# Mus musculus Adcy1 Adenylate cyclase type 1

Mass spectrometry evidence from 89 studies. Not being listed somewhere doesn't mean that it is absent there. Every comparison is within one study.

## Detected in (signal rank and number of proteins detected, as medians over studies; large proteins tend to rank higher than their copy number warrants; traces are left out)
• quadriceps muscle; rank 1100 of 4000 (1 study)
• thalamus; rank 2100 of 8800 (1 study)
• hippocampal neurons; rank 2400 of 8000 (1 study)
• cerebellum; rank 2400 of 6700 (4 studies, 720 to 2800)
• mixed forebrain culture; rank 1800 of 3300 (1 study)
• dentate gyrus; rank 2200 of 4700 (1 study)
• cerebral cortex; rank 2600 of 6300 (9 studies, middle half 2000 to 2800)
• corpus callosum; rank 2500 of 5100 (2 studies, 2100 to 2900)
• frontal cortex; rank 2600 of 5400 (2 studies, 1700 to 3500)
• brain; rank 2700 of 5900 (28 studies, middle half 2400 to 3300)
• hippocampus; rank 2600 of 5000 (23 studies, middle half 2300 to 3000)
• prefrontal cortex; rank 3300 of 6200 (3 studies, 2300 to 3300)
• striatum; rank 3400 of 6500 (5 studies, 2600 to 4400)
• primary neurons; rank 4000 of 9200 (1 study)
• nucleus accumbens; rank 3200 of 5400 (1 study)
• hypothalamus; rank 3600 of 7100 (3 studies, 3300 to 3800)
• cortex; rank 3700 of 5400 (2 studies, 2800 to 4600)
• cortical neurons; rank 4500 of 7700 (2 studies, 4400 to 4500)
• retina; rank 4700 of 7300 (1 study)
• liver; rank 6500 of 11000 (1 study)

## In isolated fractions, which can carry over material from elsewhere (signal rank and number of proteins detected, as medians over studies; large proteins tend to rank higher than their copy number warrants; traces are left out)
• brain, membranes; rank 540 of 4300 (2 studies, 500 to 580)
• cerebral cortex, synaptosomes; rank 950 of 4800 (1 study)
• hippocampus, synaptosomes; rank 1000 of 4800 (1 study)
• cerebral cortex, synaptoneurosomes; rank 1700 of 8600 (1 study)

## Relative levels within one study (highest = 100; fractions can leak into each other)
• brain 100, liver 18, kidney 14
• cerebellum 100, striatum 65, hippocampus 62, frontal cortex 59, down to olfactory bulb 29

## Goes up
• 18 months vs 3 months old, wild type, in hippocampus of mice: 1.5x (n=4)
• proximal tubule megalin deletion vs Cre-negative control, before cardiac arrest and CPR, in 24 h urine collections from adult LRP2(fl/fl);apoE-Cre mice: 4.2x (n=2)

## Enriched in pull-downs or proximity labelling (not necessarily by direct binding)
• astrocyte TurboID endfoot pull-down vs tdTomato control pull-down, both LPS-injected, in streptavidin pull-downs of biotinylated proteins from isolated cortical blood vessels of adult mice with astrocyte-specific AAV expression: quantified only in TurboID LPS (n=3)
• TH-Cre;Rosa26-TurboID biotinylated-protein pull-down vs wild-type without TurboID, in streptavidin pull-downs from brainstem of adult mice: 2.2x (n=3)
• PSD95 intrabody-TurboID vs control TurboID, AppNL-G-F mice, 1 month, in biotinylated proteins captured from hippocampal CA1 pyramidal neurons of mice: 3x (n=4)
• PSD95-TurboID in stratum oriens vs control TurboID, in biotinylated proteins captured from hippocampal CA1 of mice: 2.5x (n=4)
• PSD-targeted TurboID vs no TurboID, in streptavidin pull-downs from somatosensory cortex of Tlx3-Cre mice (layer 5 IT neurons): 2.2x (n=2)

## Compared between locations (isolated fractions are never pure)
• isolated brain endothelial cells vs full brain tissue, in Mus musculus: quantified only in Full brain (n=4)
• cerebellum vs frontal cortex, in Mus musculus: 1.5x higher (n=8)
• kidney vs brain, in Mus musculus: 7x lower (n=2)
• liver vs brain, in Mus musculus: 5.7x lower (n=2)